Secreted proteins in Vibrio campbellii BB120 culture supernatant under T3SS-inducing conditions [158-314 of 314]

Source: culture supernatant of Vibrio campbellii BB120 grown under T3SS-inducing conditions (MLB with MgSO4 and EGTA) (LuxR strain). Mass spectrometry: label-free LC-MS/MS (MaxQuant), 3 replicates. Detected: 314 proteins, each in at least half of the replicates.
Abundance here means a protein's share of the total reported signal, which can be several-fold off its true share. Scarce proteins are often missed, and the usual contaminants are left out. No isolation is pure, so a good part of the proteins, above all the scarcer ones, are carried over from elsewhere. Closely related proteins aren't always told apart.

| Rank | Gene or accession | Protein | Abundance (ppm) | Detected in |
| --- | --- | --- | --- | --- |
| 158 | gi|538267616 | hypothetical protein M892_25870 | 570 | 3/3 |
| 159 | gi|538264909 | hypothetical protein M892_02930 | 570 | 2/3 |
| 160 | gi|538263192 | membrane protein | 560 | 3/3 |
| 161 | gi|156526810 | hypothetical protein VIBHAR_02943 | 560 | 3/3 |
| 162 | gi|538264313 | peptidyl-prolyl cis-trans isomerase | 550 | 3/3 |
| 163 | gi|538264581 | 30S ribosomal protein S1 | 550 | 3/3 |
| 164 | gi|156527822 | hypothetical protein VIBHAR_05000 | 530 | 3/3 |
| 165 | gi|538266629 | transcriptional regulator - LuxT1 | 520 | 3/3 |
| 166 | gi|538263152 | adenylate kinase | 460 | 3/3 |
| 167 | gi|538264206 | molecular chaperone DnaK | 460 | 3/3 |
| 168 | gi|538263975 | peptidyl-prolyl cis-trans isomerase | 460 | 3/3 |
| 169 | gi|538263469 | membrane protein | 450 | 2/3 |
| 170 | gi|538263407 | autonomous glycyl radical cofactor GrcA | 440 | 2/3 |
| 171 | gi|538266282 | hypothetical protein M892_22185 | 440 | 3/3 |
| 172 | gi|538266882 | phospholipase C | 420 | 2/3 |
| 173 | gi|538266740 | hypothetical protein M892_26010 | 400 | 2/3 |
| 174 | gi|538263713 | cytochrome C | 400 | 3/3 |
| 175 | gi|538267145 | S-transferase | 400 | 3/3 |
| 176 | gi|538263494 | glucosamine--fructose-6-phosphate aminotransferase | 390 | 2/3 |
| 177 | gi|538263952 | adenylosuccinate synthetase | 380 | 3/3 |
| 178 | gi|538263896 | acetyl-CoA carboxylase biotin carboxylase subunit | 380 | 3/3 |
| 179 | gi|538263769 | thiol:disulfide interchange protein | 380 | 2/3 |
| 180 | gi|538264119 | endonuclease | 370 | 3/3 |
| 181 | gi|538263007 | membrane protein | 370 | 2/3 |
| 182 | gi|538264266 | phosphopentomutase | 360 | 2/3 |
| 183 | gi|538266742 | tail protein | 360 | 2/3 |
| 184 | gi|538266704 | membrane protein | 350 | 2/3 |
| 185 | gi|538266422 | chitinase | 350 | 2/3 |
| 186 | gi|538266875 | hypothetical protein M892_27100 | 350 | 3/3 |
| 187 | gi|538264331 | tellurite resistance TerB family protein | 340 | 2/3 |
| 188 | gi|538265067 | T3SS/putative translocator protein VopB1 | 340 | 3/3 |
| 189 | gi|538263542 | zinc-binding protein | 340 | 3/3 |
| 190 | gi|538263566 | 50S ribosomal protein L30 | 340 | 3/3 |
| 191 | gi|538263183 | polar flagellar basal body protein FlgB | 330 | 3/3 |
| 192 | gi|538263461 | peptidase | 330 | 2/3 |
| 193 | gi|538267699 | maltoporin | 320 | 3/3 |
| 194 | gi|538263986 | elongation factor G | 320 | 3/3 |
| 195 | gi|538263182 | polar flagellar basal body rod protein FlgC | 310 | 3/3 |
| 196 | gi|538263133 | type II citrate synthase | 310 | 3/3 |
| 197 | gi|538265458 | chromosome segregation ATPase | 300 | 2/3 |
| 198 | gi|538264130 | ribose 5-phosphate isomerase | 300 | 2/3 |
| 199 | gi|538263322 | FeS cluster assembly scaffold IscU | 300 | 2/3 |
| 200 | gi|538264444 | long-chain fatty acid transporter | 290 | 3/3 |
| 201 | gi|538263558 | peptidyl-prolyl cis-trans isomerase | 280 | 2/3 |
| 202 | gi|501077186 | extracellular solute-binding protein | 280 | 3/3 |
| 203 | gi|538262628 | tricarboxylic transport TctC | 270 | 2/3 |
| 204 | gi|538266249 | serine hydroxymethyltransferase | 270 | 2/3 |
| 205 | gi|538264124 | phosphoglycerate kinase | 260 | 3/3 |
| 206 | gi|538264348 | ribosome recycling factor | 260 | 2/3 |
| 207 | gi|538263987 | malate dehydrogenase | 250 | 2/3 |
| 208 | gi|156529858 | hypothetical protein VIBHAR_07070 | 250 | 2/3 |
| 209 | gi|538263563 | 30S ribosomal protein S13 | 250 | 2/3 |
| 210 | gi|538263579 | 50S ribosomal protein L22 | 240 | 3/3 |
| 211 | gi|538263233 | serine hydroxymethyltransferase | 240 | 2/3 |
| 212 | gi|538263573 | 50S ribosomal protein L24 | 240 | 2/3 |
| 213 | gi|538267635 | hypothetical protein M892_25970 | 240 | 2/3 |
| 214 | gi|538263574 | 50S ribosomal protein L14 | 240 | 3/3 |
| 215 | gi|538264247 | translation initiation factor IF-2 | 240 | 3/3 |
| 216 | gi|538266441 | hypothetical protein M892_23700 | 240 | 2/3 |
| 217 | gi|538263502 | transcriptional regulator LeuO/CalR | 230 | 2/3 |
| 218 | gi|538264398 | flagellin protein FlaG | 230 | 2/3 |
| 219 | gi|538265503 | 50S ribosomal protein L10 | 230 | 2/3 |
| 220 | gi|538264215 | iron ABC transporter substrate-binding protein | 220 | 2/3 |
| 221 | gi|538263391 | lysyl-tRNA synthetase | 220 | 2/3 |
| 222 | gi|538262940 | membrane protein | 220 | 2/3 |
| 223 | gi|538264531 | molybdopterin biosynthesis protein B | 220 | 3/3 |
| 224 | gi|754305865 | S41 family peptidase | 210 | 2/3 |
| 225 | gi|538262878 | aromatic amino acid aminotransferase | 210 | 2/3 |
| 226 | gi|538264822 | NAD-glutamate dehydrogenase | 210 | 2/3 |
| 227 | gi|538264980 | hypothetical protein M892_03475 | 210 | 2/3 |
| 228 | gi|538265099 | T3SS/putative export protein VscH1 | 210 | 2/3 |
| 229 | gi|538266988 | hypothetical protein M892_18190 | 200 | 2/3 |
| 230 | gi|538262910 | peptidyl-prolyl cis-trans isomerase | 200 | 2/3 |
| 231 | gi|538263311 | histidyl-tRNA synthetase | 190 | 2/3 |
| 232 | gi|538264128 | oxidative stress defense protein | 190 | 2/3 |
| 233 | gi|538267640 | hypothetical protein M892_26025 | 190 | 3/3 |
| 234 | gi|538266462 | arginine ABC transporter substrate-binding protein | 180 | 2/3 |
| 235 | gi|538263585 | 30S ribosomal protein S10 | 180 | 2/3 |
| 236 | gi|538264654 | DNA gyrase subunit A | 180 | 2/3 |
| 237 | gi|538263541 | hypothetical protein M892_08985 | 180 | 2/3 |
| 238 | gi|538266827 | putative outer membrane protein OmpA | 170 | 2/3 |
| 239 | gi|538266743 | phage tail protein | 170 | 2/3 |
| 240 | gi|538264024 | iron-hydroxamate ABC transporter substrate-binding protein | 170 | 2/3 |
| 241 | gi|538263169 | phosphoenolpyruvate-protein phosphotransferase | 170 | 2/3 |
| 242 | gi|538266144 | membrane protein | 170 | 2/3 |
| 243 | gi|538265175 | translocation protein TolB | 170 | 3/3 |
| 244 | gi|538263352 | protein disaggregation chaperone | 160 | 2/3 |
| 245 | gi|538263315 | nucleoside diphosphate kinase | 160 | 2/3 |
| 246 | gi|538263962 | succinyldiaminopimelate aminotransferase | 160 | 3/3 |
| 247 | gi|538263223 | leucyl-tRNA synthetase | 150 | 2/3 |
| 248 | gi|156525992 | hypothetical protein VIBHAR_02113 | 150 | 3/3 |
| 249 | gi|538266356 | transcriptional regulator | 130 | 3/3 |
| 250 | gi|538266058 | hypothetical protein M892_20045 | 130 | 2/3 |
| 251 | gi|538266448 | copper metallochaperone | 130 | 2/3 |
| 252 | gi|538263204 | 5-nucleotidase | 130 | 2/3 |
| 253 | gi|538265121 | hypothetical protein M892_04740 | 130 | 2/3 |
| 254 | gi|538263434 | peptidase M23 | 130 | 2/3 |
| 255 | gi|538264643 | elongation factor P | 130 | 2/3 |
| 256 | gi|538265366 | inorganic pyrophosphatase | 130 | 3/3 |
| 257 | gi|538263378 | isoleucyl-tRNA synthetase | 120 | 2/3 |
| 258 | gi|538263394 | thiol:disulfide interchange protein | 120 | 2/3 |
| 259 | gi|538262862 | fumarate hydratase | 120 | 2/3 |
| 260 | gi|538264074 | organic solvent ABC transporter substrate-binding protein | 120 | 2/3 |
| 261 | gi|538266063 | peroxiredoxin | 120 | 2/3 |
| 262 | gi|538263167 | cysteine synthase A | 110 | 2/3 |
| 263 | gi|538263014 | isocitrate dehydrogenase | 110 | 3/3 |
| 264 | gi|538263659 | Hsp33 chaperonin | 110 | 2/3 |
| 265 | gi|538263552 | 3-nucleotidase | 110 | 2/3 |
| 266 | gi|538267792 | hypothetical protein M892_27640 | 110 | 2/3 |
| 267 | gi|538266054 | twin-arginine translocation pathway signal protein | 110 | 2/3 |
| 268 | gi|538264308 | membrane protein | 100 | 2/3 |
| 269 | gi|538264079 | endoribonuclease L-PSP | 100 | 2/3 |
| 270 | gi|538263118 | arginyl-tRNA synthetase | 96 | 2/3 |
| 271 | gi|538265451 | glutathione reductase | 94 | 2/3 |
| 272 | gi|538265413 | TonB-denpendent receptor | 94 | 2/3 |
| 273 | gi|538263263 | 6,7-dimethyl-8-ribityllumazine synthase | 93 | 2/3 |
| 274 | gi|538264088 | multifunctional aminopeptidase A | 93 | 2/3 |
| 275 | gi|538263897 | acyl-CoA synthetase | 93 | 2/3 |
| 276 | gi|538264122 | transketolase | 89 | 2/3 |
| 277 | gi|538263153 | heat shock protein 90 | 88 | 2/3 |
| 278 | gi|538263213 | ribose-phosphate pyrophosphokinase | 88 | 2/3 |
| 279 | gi|538264117 | glutathione synthetase | 86 | 2/3 |
| 280 | gi|538264083 | arginine deiminase | 81 | 2/3 |
| 281 | gi|538266193 | D-ribose transporter subunit RbsB | 80 | 2/3 |
| 282 | gi|538264034 | excinuclease ABC subunit A | 80 | 2/3 |
| 283 | gi|538265189 | uridine phosphorylase | 79 | 2/3 |
| 284 | gi|538263577 | 50S ribosomal protein L16 | 78 | 2/3 |
| 285 | gi|538263678 | delta-aminolevulinic acid dehydratase | 78 | 2/3 |
| 286 | gi|156528985 | hypothetical protein VIBHAR_06178 | 77 | 2/3 |
| 287 | gi|538266130 | membrane protein | 76 | 2/3 |
| 288 | gi|538267617 | hypothetical protein M892_25875 | 74 | 2/3 |
| 289 | gi|538265852 | hypothetical protein M892_18160 | 73 | 2/3 |
| 290 | gi|538263807 | gamma-glutamyltransferase | 67 | 2/3 |
| 291 | gi|538263964 | succinylglutamate-semialdehyde dehydrogenase | 64 | 2/3 |
| 292 | gi|538265415 | peptidase S9 | 63 | 2/3 |
| 293 | gi|156526386 | hypothetical protein VIBHAR_02510 | 63 | 2/3 |
| 294 | gi|538263880 | uroporphyrinogen decarboxylase | 62 | 2/3 |
| 295 | gi|538263759 | cyclohexadienyl dehydratase | 62 | 2/3 |
| 296 | gi|538266055 | hypothetical protein M892_19960 | 58 | 2/3 |
| 297 | gi|538262830 | malate dehydrogenase | 58 | 2/3 |
| 298 | gi|538264086 | valyl-tRNA synthase | 55 | 2/3 |
| 299 | gi|538265536 | phosphoenolpyruvate carboxylase | 52 | 2/3 |
| 300 | gi|538263732 | heat shock protein Hsp20 | 51 | 2/3 |
| 301 | gi|156526773 | hypothetical protein VIBHAR_02906 | 50 | 2/3 |
| 302 | gi|538265059 | hypothetical protein M892_04420 | 49 | 2/3 |
| 303 | gi|538266866 | glycosidase | 45 | 2/3 |
| 304 | gi|257096612 | Glutamate-1-semialdehyde 2,1-aminomut | 40 | 2/3 |
| 305 | gi|538264238 | transcription elongation factor GreA | 40 | 2/3 |
| 306 | gi|538263878 | anti-RNA polymerase sigma 70 factor | 39 | 2/3 |
| 307 | gi|538267790 | hypothetical protein M892_27630 | 38 | 2/3 |
| 308 | gi|538265913 | membrane protein | 38 | 2/3 |
| 309 | gi|538263268 | gamma-glutamyl kinase | 37 | 2/3 |
| 310 | gi|538264234 | tyrosyl-tRNA synthetase | 35 | 2/3 |
| 311 | gi|538263872 | transcription antitermination protein NusG | 30 | 2/3 |
| 312 | gi|538265504 | hypothetical protein M892_11550 | 30 | 2/3 |
| 313 | gi|156527091 | hypothetical protein VIBHAR_03228 | 28 | 2/3 |
| 314 | gi|538264781 | peptidase | 13 | 2/3 |